Bacteroides thetaiotaomicron susG Alpha-amylase SusG

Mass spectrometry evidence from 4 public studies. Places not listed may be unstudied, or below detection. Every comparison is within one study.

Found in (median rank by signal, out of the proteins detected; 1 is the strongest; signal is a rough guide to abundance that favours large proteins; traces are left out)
• cultured cells (Bacteroides thetaiotaomicron with Agathobacter rectalis); no. 730 of 2000 (1 study)
• cultured cells; no. 870 of 2000 (1 study)

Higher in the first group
• soy protein vs glucose as sole carbon source [Bacteroides thetaiotaomicron VPI-5482 cultures in minimal medium]: quantified only in Soy protein (n=3)
• rokA (glucokinase) deletion vs wild type [whole cells of Bacteroides thetaiotaomicron VPI-5482]: 5.4× (n=5)
• rokA deletion in ppGpp0 background vs ppGpp0 alone [whole cells of Bacteroides thetaiotaomicron VPI-5482]: 9.8× (n=6)

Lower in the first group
• egg-white protein vs yeast protein as sole carbon source [Bacteroides thetaiotaomicron VPI-5482 cultures in minimal medium]: quantified only in Yeast protein (n=4)

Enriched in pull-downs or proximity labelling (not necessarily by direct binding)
• activity-based probe 2d pull-down vs no-probe DMSO control [lysate of Bacteroides thetaiotaomicron grown on maltose]: quantified only in with probe (n=2)